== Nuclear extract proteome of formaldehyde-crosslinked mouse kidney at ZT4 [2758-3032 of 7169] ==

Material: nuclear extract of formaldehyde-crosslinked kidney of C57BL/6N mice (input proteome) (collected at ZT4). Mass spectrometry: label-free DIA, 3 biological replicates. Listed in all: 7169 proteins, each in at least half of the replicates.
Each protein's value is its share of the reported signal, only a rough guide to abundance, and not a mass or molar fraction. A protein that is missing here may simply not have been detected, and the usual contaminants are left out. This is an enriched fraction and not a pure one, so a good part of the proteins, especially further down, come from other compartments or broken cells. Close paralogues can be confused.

rank,gene,name,abundance (ppm),detected in,annotated in
2758,Ppil1,Peptidyl-prolyl cis-trans isomerase-like 1,30,3/3,nucleus
2759,H2-Ab1,"H-2 class II histocompatibility antigen, A beta chain",30,3/3,membrane
2760,Akr1c13,Aldo-keto reductase family 1 member C13,30,3/3,
2761,Dync2i1,Cytoplasmic dynein 2 intermediate chain 1,30,3/3,cell projection and cilium
2762,Clpb,Mitochondrial disaggregase,30,3/3,mitochondrion
2763,Fez2,Fasciculation and elongation protein zeta-2,30,3/3,
2764,Lama4,Laminin subunit alpha-4,30,3/3,secreted and extracellular space
2765,Smoc2,SPARC-related modular calcium-binding protein 2,30,3/3,secreted and extracellular space
2766,Lonp2,"Lon protease homolog 2, peroxisomal",30,3/3,peroxisome
2767,Zmat2,Zinc finger matrin-type protein 2,30,3/3,nucleus
2768,Bzw1,eIF5-mimic protein 2,30,3/3,
2769,Siae,Sialate O-acetylesterase,30,3/3,lysosome and cytoplasm
2770,Casr,Extracellular calcium-sensing receptor,30,3/3,cell membrane
2771,Gart,Trifunctional purine biosynthetic protein adenosine-3,30,3/3,
2772,Stat3,Signal transducer and activator of transcription 3,30,3/3,cytoplasm and nucleus
2773,Cradd,Death domain-containing protein CRADD,30,3/3,cytoplasm and nucleus
2774,Bcar1,Breast cancer anti-estrogen resistance protein 1,30,3/3,cell junction and focal adhesion
2775,Akr1d1,Aldo-keto reductase family 1 member D1,30,3/3,cytoplasm
2776,H2-K1,"H-2 class I histocompatibility antigen, K-B alpha chain",30,3/3,membrane
2777,Ptpn6,Tyrosine-protein phosphatase non-receptor type 6,30,3/3,cytoplasm and nucleus
2778,Iyd,Iodotyrosine deiodinase 1,30,3/3,cell membrane and cytoplasmic vesicle membrane
2779,Ivns1abp,Influenza virus NS1A-binding protein homolog,30,3/3,cytoplasm and cytoskeleton
2780,Usp39,Ubiquitin carboxyl-terminal hydrolase 39,30,3/3,nucleus
2781,Galc,Galactocerebrosidase,30,3/3,lysosome
2782,Ddrgk1,DDRGK domain-containing protein 1,30,3/3,endoplasmic reticulum
2783,Ppp1r7,Protein phosphatase 1 regulatory subunit 7,30,3/3,nucleus
2784,Mrpl55,Large ribosomal subunit protein mL55,30,3/3,mitochondrion
2785,Tmcc3,Transmembrane and coiled-coil domain protein 3,30,3/3,endoplasmic reticulum
2786,Ppp6r1,Serine/threonine-protein phosphatase 6 regulatory subunit 1,30,3/3,cytoplasm
2787,P4ha1,Prolyl 4-hydroxylase subunit alpha-1,30,3/3,endoplasmic reticulum
2788,Zpr1,Zinc finger protein ZPR1,30,3/3,nucleus and cytoplasm
2789,Brd2,Bromodomain-containing protein 2,30,3/3,nucleus and chromosome
2790,Cd5l,CD5 antigen-like,30,3/3,secreted and cytoplasm
2791,Cryzl1,Quinone oxidoreductase-like protein 1,30,3/3,early endosome
2792,Lmcd1,LIM and cysteine-rich domains protein 1,30,3/3,cytoplasm and nucleus
2793,Srp72,Signal recognition particle subunit SRP72,30,3/3,
2794,Kdm1a,Lysine-specific histone demethylase 1A,30,3/3,nucleus and chromosome
2795,Pnpo,Pyridoxine-5'-phosphate oxidase,30,3/3,
2796,Scd1,Acyl-CoA desaturase 1,30,3/3,endoplasmic reticulum and microsome membrane
2797,Srek1,Splicing regulatory glutamine/lysine-rich protein 1,30,3/3,nucleus
2798,Rdh13,Retinol dehydrogenase 13,30,3/3,mitochondrion
2799,Trappc8,Trafficking protein particle complex 8,30,3/3,
2800,Uck1,Uridine-cytidine kinase 1,29,3/3,
2801,Stx12,Syntaxin-12,29,3/3,endosome membrane and Golgi
2802,Rbms1,"RNA-binding motif, single-stranded-interacting protein 1",29,3/3,nucleus
2803,Gatad2a,Transcriptional repressor p66 alpha,29,3/3,nucleus and chromosome
2804,Nub1,NEDD8 ultimate buster 1,29,3/3,nucleus
2805,Aldh16a1,Aldehyde dehydrogenase family 16 member A1,29,3/3,
2806,Smarca2,SWI/SNF-related matrix-associated actin-dependent regulator of chromatin subfamily A member 2,29,3/3,nucleus
2807,Llgl2,LLGL scribble cell polarity complex component 2,29,3/3,cytoplasm
2808,Ccdc28a,"Isoform of Q8CEI3, Coiled-coil domain containing 28A",29,3/3,
2809,Sec63,Translocation protein SEC63 homolog,29,3/3,endoplasmic reticulum
2810,Txndc15,Thioredoxin domain-containing protein 15,29,3/3,cell projection and cilium membrane
2811,Spink1,Serine protease inhibitor Kazal-type 1,29,3/3,secreted
2812,Pex5,Peroxisomal targeting signal 1 receptor,29,3/3,cytoplasm and cytosol
2813,Ctsz,Cathepsin Z,29,3/3,lysosome
2814,Dpp3,Dipeptidyl peptidase 3,29,3/3,cytoplasm and cytosol
2815,Cacna2d1,Voltage-dependent calcium channel subunit alpha-2/delta-1,29,3/3,membrane and cell membrane
2816,Ptcd3,Small ribosomal subunit protein mS39,29,3/3,mitochondrion
2817,Mkrn2,E3 ubiquitin-protein ligase makorin-2,29,3/3,cytoplasm and nucleus
2818,Slc22a12,Solute carrier family 22 member 12,29,3/3,apical cell membrane
2819,Clip2,CAP-Gly domain-containing linker protein 2,29,3/3,cytoplasm and cytoskeleton
2820,Naa20,N-alpha-acetyltransferase 20,29,3/3,cytoplasm and nucleus
2821,Ighg1,Ig gamma-1 chain C region secreted form,29,3/3,secreted
2822,Gsk3b,Glycogen synthase kinase-3 beta,29,3/3,cytoplasm and nucleus
2823,Abcc2,ATP-binding cassette sub-family C member 2,29,3/3,apical cell membrane
2824,Brd4,Bromodomain-containing protein 4,29,3/3,nucleus and chromosome
2825,Ambp,Protein AMBP,29,3/3,secreted and endoplasmic reticulum
2826,Rab8a,Ras-related protein Rab-8A,29,3/3,cell membrane and Golgi
2827,Cpne3,Copine-3,29,3/3,nucleus and cytoplasm
2828,Lama1,Laminin subunit alpha-1,29,3/3,secreted and extracellular space
2829,Scrn2,Secernin-2,29,3/3,
2830,Snta1,Alpha-1-syntrophin,29,3/3,cell membrane and sarcolemma
2831,Maip1,"m-AAA protease-interacting protein 1, mitochondrial",29,3/3,mitochondrion
2832,Arg2,"Arginase-2, mitochondrial",29,3/3,mitochondrion
2833,Emc4,ER membrane protein complex subunit 4,29,3/3,endoplasmic reticulum
2834,Prpsap1,Phosphoribosyl pyrophosphate synthase-associated protein 1,29,3/3,
2835,Preb,Guanine nucleotide-exchange factor SEC12,29,3/3,endoplasmic reticulum and nucleus
2836,Arfip2,Arfaptin-2,29,3/3,Golgi
2837,Dnajc9,DnaJ homolog subfamily C member 9,29,3/3,nucleus and cytoplasm
2838,Pitpnb,Phosphatidylinositol transfer protein beta isoform,29,3/3,Golgi and endoplasmic reticulum
2839,Dnm3,Dynamin-3,29,3/3,cytoplasm and cytoskeleton
2840,Oxa1l,Mitochondrial inner membrane protein OXA1L,29,3/3,mitochondrion
2841,Postn,Periostin,29,3/3,Golgi and secreted
2842,Tbl1xr1,F-box-like/WD repeat-containing protein TBL1XR1,29,3/3,nucleus
2843,Hddc2,5'-deoxynucleotidase HDDC2,29,3/3,
2844,Mesd,LRP chaperone MESD,29,3/3,endoplasmic reticulum
2845,Rtn4ip1,"NAD(P)H oxidoreductase RTN4IP1, mitochondrial",29,3/3,mitochondrion
2846,Celf1,CUGBP Elav-like family member 1,29,3/3,nucleus and cytoplasm
2847,Rbm15,RNA-binding protein 15,29,3/3,nucleus and nucleoplasm
2848,Parvb,Beta-parvin,29,3/3,cell junction and focal adhesion
2849,Fis1,Mitochondrial fission 1 protein,29,3/3,mitochondrion and peroxisome
2850,Gga2,ADP-ribosylation factor-binding protein GGA2,29,3/3,Golgi and endosome membrane
2851,Galnt11,Polypeptide N-acetylgalactosaminyltransferase 11,28,3/3,Golgi
2852,Ccs,Copper chaperone for superoxide dismutase,28,3/3,cytoplasm
2853,Mrpl51,Large ribosomal subunit protein mL51,28,3/3,mitochondrion
2854,Saraf,Store-operated calcium entry-associated regulatory factor,28,3/3,endoplasmic reticulum
2855,Xrn2,5'-3' exoribonuclease 2,28,3/3,nucleus and nucleolus
2856,H6pd,GDH/6PGL endoplasmic bifunctional protein,28,3/3,endoplasmic reticulum
2857,Snrpe,Small nuclear ribonucleoprotein E,28,3/3,cytoplasm and cytosol
2858,Alkbh7,"Alpha-ketoglutarate-dependent dioxygenase alkB homolog 7, mitochondrial",28,3/3,mitochondrion
2859,Tprkb,EKC/KEOPS complex subunit Tprkb,28,3/3,cytoplasm and cytosol
2860,Tomm34,Mitochondrial import receptor subunit TOM34,28,3/3,cytoplasm and mitochondrion
2861,Selenof,Selenoprotein F,28,3/3,endoplasmic reticulum
2862,Mgst3,"Glutathione S-transferase 3, mitochondrial",28,3/3,mitochondrion
2863,Rars2,"Probable arginine--tRNA ligase, mitochondrial",28,3/3,mitochondrion
2864,Niban2,Protein Niban 2,28,3/3,cytoplasm and cytosol
2865,Nhlrc2,NHL repeat-containing protein 2,28,3/3,cytoplasm and cytosol
2866,Uxs1,UDP-glucuronic acid decarboxylase 1,28,3/3,Golgi
2867,Dpt,Dermatopontin,28,3/3,secreted and extracellular space
2868,Mapk3,Mitogen-activated protein kinase 3,28,3/3,cytoplasm and nucleus
2869,Frmd8,FERM domain-containing protein 8,28,3/3,cytoplasm and cytosol
2870,Aamp,"Isoform of Q3TJ22, Angio-associated migratory protein",28,3/3,
2871,Cox16,"Cytochrome c oxidase assembly protein COX16 homolog, mitochondrial",28,3/3,mitochondrion
2872,Exosc7,Exosome complex exonuclease RRP42,28,3/3,nucleus and nucleolus
2873,Cdh6,Cadherin-6,28,3/3,cell membrane
2874,Ftcd,Formimidoyltransferase-cyclodeaminase,28,2/3,cytoplasm and cytoskeleton
2875,Fgfr1op2,FGFR1 oncogene partner 2 homolog,28,3/3,cytoplasm
2876,Nkiras2,NF-kappa-B inhibitor-interacting Ras-like protein 2,28,3/3,cytoplasm
2877,Lsm12,Protein LSM12,28,3/3,cytoplasm
2878,Pgp,Glycerol-3-phosphate phosphatase,28,3/3,
2879,Atg12,Ubiquitin-like protein ATG12,28,3/3,cytoplasm and preautophagosomal structure membrane
2880,P4ha2,Prolyl 4-hydroxylase subunit alpha-2,28,3/3,endoplasmic reticulum
2881,Shmt1,"Serine hydroxymethyltransferase, cytosolic",28,3/3,cytoplasm
2882,Nfic,Nuclear factor 1 C-type,28,3/3,nucleus
2883,Ctdsp1,Carboxy-terminal domain RNA polymerase II polypeptide A small phosphatase 1,28,3/3,nucleus
2884,Stk3,Serine/threonine-protein kinase 3,28,3/3,cytoplasm and nucleus
2885,Iars1,"Isoleucine--tRNA ligase, cytoplasmic",28,3/3,cytoplasm and cytosol
2886,Htt,Huntingtin,28,3/3,cytoplasm and nucleus
2887,Marcks,Myristoylated alanine-rich C-kinase substrate,28,3/3,cell membrane and cytoplasm
2888,Epcam,Epithelial cell adhesion molecule,28,3/3,lateral cell membrane and cell junction
2889,Tcea1,Transcription elongation factor A protein 1,28,3/3,nucleus
2890,Pex1,Peroxisomal ATPase PEX1,28,3/3,cytoplasm and cytosol
2891,Arl15,ADP-ribosylation factor-like protein 15,28,3/3,
2892,Birc6,Dual E2 ubiquitin-conjugating enzyme/E3 ubiquitin-protein ligase BIRC6,28,3/3,Golgi and endosome
2893,P2rx4,P2X purinoceptor 4,27,3/3,cell membrane and lysosome
2894,Asah1,Acid ceramidase,27,3/3,lysosome and secreted
2895,Dennd10,DENN domain-containing protein 10,27,3/3,late endosome
2896,Prkacb,cAMP-dependent protein kinase catalytic subunit beta,27,3/3,cytoplasm and cell membrane
2897,Osbpl6,Oxysterol-binding protein-related protein 6,27,3/3,nucleus and cytoplasm
2898,Afm,Afamin,27,3/3,secreted
2899,Q3TQI7,Splicing factor C9orf78 homolog,27,3/3,nucleus and chromosome
2900,Slc35a3,"Isoform of Q8R1T4, Solute carrier family 35 (UDP-N-acetylglucosamine (UDP-GlcNAc) transporter), member 3",27,3/3,
2901,Pfdn2,Prefoldin subunit 2,27,3/3,nucleus and cytoplasm
2902,Lsr,Lipolysis-stimulated lipoprotein receptor,27,3/3,cell membrane and cell junction
2903,Mrps18a,Large ribosomal subunit protein mL66,27,3/3,mitochondrion
2904,Shank3,SH3 and multiple ankyrin repeat domains protein 3,27,3/3,cytoplasm and synapse
2905,Cdk13,Cyclin-dependent kinase 13,27,3/3,nucleus
2906,Etv6,Transcription factor ETV6,27,3/3,nucleus
2907,Cyp2d22,Cytochrome P450,27,3/3,
2908,Tmx1,Thioredoxin-related transmembrane protein 1,27,3/3,endoplasmic reticulum and mitochondrion
2909,Sgf29,SAGA-associated factor 29,27,3/3,nucleus
2910,Zc2hc1a,Zinc finger C2HC domain-containing protein 1A,27,3/3,
2911,Fdps,Farnesyl pyrophosphate synthase,27,3/3,cytoplasm
2912,Yipf5,Protein YIPF5,27,3/3,Golgi and cytoplasmic vesicle
2913,Lsm2,U6 snRNA-associated Sm-like protein LSm2,27,3/3,nucleus
2914,Arl6,ADP-ribosylation factor-like protein 6,27,3/3,cell projection and cilium membrane
2915,Nxf1,Nuclear RNA export factor 1,27,3/3,nucleus and nucleoplasm
2916,Cops3,COP9 signalosome complex subunit 3,27,3/3,cytoplasm and nucleus
2917,Psma2,Proteasome subunit alpha type-2,27,3/3,cytoplasm and nucleus
2918,Cdh5,Cadherin-5,27,3/3,cell junction and adherens junction
2919,Xrcc1,DNA repair protein XRCC1,27,3/3,nucleus and chromosome
2920,S100a1,Protein S100-A1,27,3/3,cytoplasm and sarcoplasmic reticulum
2921,Cdc37,Hsp90 co-chaperone Cdc37,27,3/3,cytoplasm
2922,Cdk4,Cyclin-dependent kinase 4,27,3/3,cytoplasm and nucleus
2923,Arih1,E3 ubiquitin-protein ligase ARIH1,27,3/3,cytoplasm and nucleus
2924,Cadm4,Cell adhesion molecule 4,27,3/3,membrane
2925,Exoc5,Exocyst complex component 5,27,3/3,cytoplasm and midbody
2926,Lars2,"Probable leucine--tRNA ligase, mitochondrial",27,3/3,mitochondrion
2927,Gatb,"Glutamyl-tRNA(Gln) amidotransferase subunit B, mitochondrial",27,3/3,mitochondrion
2928,Pdp1,"[Pyruvate dehydrogenase [acetyl-transferring]]-phosphatase 1, mitochondrial",27,3/3,mitochondrion
2929,Evpl,Envoplakin,27,3/3,cell junction and desmosome
2930,Nup210,Nuclear pore membrane glycoprotein 210,27,3/3,nucleus and nuclear pore complex
2931,Tmem9,Proton-transporting V-type ATPase complex assembly regulator TMEM9,27,3/3,lysosome and late endosome membrane
2932,Snapin,SNARE-associated protein Snapin,27,3/3,membrane and cytoplasm
2933,Exoc3,Exocyst complex component 3,27,3/3,cytoplasm and perinuclear region
2934,Riox2,Ribosomal oxygenase 2,27,3/3,nucleus and nucleolus
2935,Serf2,Small EDRK-rich factor 2,27,3/3,
2936,Vwa1,von Willebrand factor A domain-containing protein 1,27,3/3,secreted and extracellular space
2937,Cdkn2c,Cyclin-dependent kinase 4 inhibitor C,27,3/3,
2938,Igbp1,Immunoglobulin-binding protein 1,27,3/3,cytoplasm
2939,Specc1,Cytospin-B,27,3/3,nucleus and membrane
2940,Polr2c,DNA-directed RNA polymerase II subunit RPB3,27,3/3,nucleus
2941,Slc2a2,"Solute carrier family 2, facilitated glucose transporter member 2",27,3/3,cell membrane
2942,Hpx,Hemopexin,27,3/3,secreted
2943,Scarb2,Lysosome membrane protein 2,27,3/3,lysosome
2944,Ndufaf1,"Complex I intermediate-associated protein 30, mitochondrial",27,3/3,mitochondrion
2945,Mgst1,Microsomal glutathione S-transferase 1,27,3/3,endoplasmic reticulum and mitochondrion
2946,Fcgrt,IgG receptor FcRn large subunit p51,27,3/3,cell membrane and endosome membrane
2947,Oard1,ADP-ribose glycohydrolase OARD1,27,3/3,nucleus and nucleoplasm
2948,Prpf8,Pre-mRNA-processing-splicing factor 8,27,3/3,nucleus
2949,Mocs3,Adenylyltransferase and sulfurtransferase MOCS3,27,3/3,cytoplasm and cytosol
2950,Ppm1h,Protein phosphatase 1H,27,3/3,nucleus and cytoplasm
2951,Rmdn1,Regulator of microtubule dynamics protein 1,27,3/3,cytoplasm and cytoskeleton
2952,Hspa14,Heat shock 70 kDa protein 14,27,3/3,cytoplasm and cytosol
2953,Aspa,Aspartoacylase,26,3/3,cytoplasm and nucleus
2954,Rnf40,E3 ubiquitin-protein ligase BRE1B,26,3/3,nucleus
2955,Iba57,"Iron-sulfur cluster assembly factor IBA57, mitochondrial",26,3/3,mitochondrion
2956,Fbn1,Fibrillin-1,26,3/3,secreted and extracellular space
2957,Ptprd,Receptor-type tyrosine-protein phosphatase delta,26,3/3,membrane
2958,Actl6a,Actin-like protein 6A,26,3/3,nucleus
2959,Pcyt2,Ethanolamine-phosphate cytidylyltransferase,26,3/3,
2960,Plekhb2,Pleckstrin homology domain-containing family B member 2,26,3/3,recycling endosome membrane
2961,Mlst8,Target of rapamycin complex subunit LST8,26,3/3,lysosome and cytoplasm
2962,Ppp2r5a,Serine/threonine-protein phosphatase 2A 56 kDa regulatory subunit alpha isoform,26,3/3,cytoplasm and nucleus
2963,Paip1,Polyadenylate-binding protein-interacting protein 1,26,3/3,cytoplasm
2964,Pgrmc2,Membrane-associated progesterone receptor component 2,26,3/3,membrane and nucleus
2965,Erlin1,Erlin-1,26,3/3,endoplasmic reticulum
2966,Npl,N-acetylneuraminate lyase,26,3/3,cytoplasm
2967,Dhx30,ATP-dependent RNA helicase DHX30,26,3/3,cytoplasm and mitochondrion
2968,Tstd1,Thiosulfate sulfurtransferase (rhodanese)-like domain containing 1,26,3/3,
2969,Gemin2,Gem-associated protein 2,26,3/3,nucleus and gem
2970,Stxbp6,Syntaxin-binding protein 6,26,3/3,cytoplasm and membrane
2971,Rpl37,Large ribosomal subunit protein eL37,26,3/3,cytoplasm
2972,Srp68,Signal recognition particle subunit SRP68,26,3/3,cytoplasm and nucleus
2973,Clcc1,Chloride channel CLIC-like protein 1,26,3/3,endoplasmic reticulum
2974,Man1c1,"alpha-1,2-Mannosidase",26,3/3,
2975,Alcam,CD166 antigen,26,3/3,cell membrane and cell projection
2976,Cyp2a4,Cytochrome P450 2A4,26,3/3,endoplasmic reticulum and microsome membrane
2977,Hmgn3,High mobility group nucleosome-binding domain-containing protein 3,26,3/3,nucleus
2978,Supt4h1a/Supt4h1b,Transcription elongation factor SPT4-A,26,3/3,nucleus
2979,Adgrg1,Adhesion G-protein coupled receptor G1,26,3/3,cell membrane and secreted
2980,Strbp,Spermatid perinuclear RNA-binding protein,26,3/3,cytoplasm and cytoskeleton
2981,Creld2,Protein disulfide isomerase Creld2,26,3/3,endoplasmic reticulum
2982,Rpa2,Replication protein A 32 kDa subunit,26,3/3,nucleus and pml body
2983,Naxe,NAD(P)H-hydrate epimerase,26,3/3,mitochondrion and secreted
2984,Vps36,Vacuolar protein-sorting-associated protein 36,26,3/3,cytoplasm and endosome
2985,Enpp6,Glycerophosphocholine cholinephosphodiesterase ENPP6,26,3/3,cell membrane
2986,Cse1l,Exportin-2,26,3/3,cytoplasm and nucleus
2987,Ppox,Protoporphyrinogen oxidase,26,3/3,mitochondrion
2988,Smc1a,Structural maintenance of chromosomes protein 1A,26,3/3,nucleus and chromosome
2989,Sec23ip,SEC23-interacting protein,26,3/3,cytoplasmic vesicle and copii-coated vesicle membrane
2990,Anapc2,Anaphase-promoting complex subunit 2,26,3/3,
2991,Dnttip2,Deoxynucleotidyltransferase terminal-interacting protein 2,26,3/3,nucleus and nucleolus
2992,Dynlt1,Dynein light chain Tctex-type 1,26,3/3,Golgi and cytoplasm
2993,Stim1,Stromal interaction molecule 1,26,3/3,cell membrane and endoplasmic reticulum
2994,Ces1c,Carboxylesterase 1C,26,3/3,endoplasmic reticulum
2995,Sh3bgrl2,SH3 domain-binding glutamic acid-rich-like protein 2,26,3/3,nucleus
2996,Mrps10,Small ribosomal subunit protein uS10m,26,3/3,mitochondrion
2997,Tm9sf4,Transmembrane 9 superfamily member 4,26,3/3,membrane and Golgi
2998,Fbln1,Fibulin-1,26,3/3,secreted and extracellular space
2999,Arhgef16,Rho guanine nucleotide exchange factor 16,26,3/3,cytoplasm
3000,Cox19,Cytochrome c oxidase assembly protein COX19,26,3/3,cytoplasm and cytosol
3001,Lcmt1,"Isoform of A2RTH5, Leucine carboxyl methyltransferase 1",26,3/3,
3002,Trim65,E3 ubiquitin-protein ligase TRIM65,26,2/3,cytoplasm
3003,Numb,Protein numb homolog,26,3/3,cell membrane and endosome membrane
3004,Pkp2,Plakophilin-2,26,3/3,nucleus and cell junction
3005,Mtrex,Exosome RNA helicase MTR4,25,3/3,nucleus and nucleoplasm
3006,Drg1,Developmentally-regulated GTP-binding protein 1,25,3/3,nucleus and cytoplasm
3007,Rragc,Ras-related GTP-binding protein C,25,3/3,cytoplasm and nucleus
3008,Rxra,Retinoic acid receptor RXR-alpha,25,3/3,nucleus and cytoplasm
3009,Gatad2b,Transcriptional repressor p66-beta,25,3/3,nucleus and chromosome
3010,Gtf2f1,General transcription factor IIF subunit 1,25,3/3,nucleus
3011,Azgp1,Zinc-alpha-2-glycoprotein,25,3/3,secreted
3012,Ddx23,RNA helicase,25,3/3,
3013,Itga4,Integrin alpha-4,25,2/3,membrane
3014,Prkar2b,cAMP-dependent protein kinase type II-beta regulatory subunit,25,3/3,cytoplasm and cell membrane
3015,Rpap3,RNA polymerase II-associated protein 3,25,3/3,
3016,Trip11,Thyroid hormone receptor interactor 11,25,3/3,
3017,Trip12,E3 ubiquitin-protein ligase TRIP12,25,3/3,nucleus and nucleoplasm
3018,Skt,Sickle tail protein,25,3/3,cytoplasm and cytoskeleton
3019,Chmp3,Charged multivesicular body protein 3,25,3/3,cytoplasm and cytosol
3020,Wdr48,WD repeat-containing protein 48,25,3/3,nucleus and cytoplasm
3021,Extl2,Exostosin-like 2,25,3/3,endoplasmic reticulum
3022,Gid8,Glucose-induced degradation protein 8 homolog,25,3/3,cytoplasm and nucleus
3023,Ptpmt1,Phosphatidylglycerophosphatase and protein-tyrosine phosphatase 1,25,3/3,mitochondrion
3024,Adprh,ADP-ribosylhydrolase ARH1,25,3/3,
3025,Hmox1,Heme oxygenase 1,25,3/3,endoplasmic reticulum
3026,Sbspon,Somatomedin-B and thrombospondin type-1 domain-containing protein,25,3/3,secreted and extracellular space
3027,Adss1,Adenylosuccinate synthetase isozyme 1,25,3/3,cytoplasm and membrane
3028,Smarcb1,SWI/SNF-related matrix-associated actin-dependent regulator of chromatin subfamily B member 1,25,3/3,nucleus
3029,Apof,Apolipoprotein F,25,3/3,secreted
3030,Stx5,Syntaxin-5,25,3/3,endoplasmic reticulum and Golgi
3031,Rcn1,Reticulocalbin-1,25,3/3,endoplasmic reticulum
3032,Hmbs,Porphobilinogen deaminase,25,3/3,cytoplasm and cytosol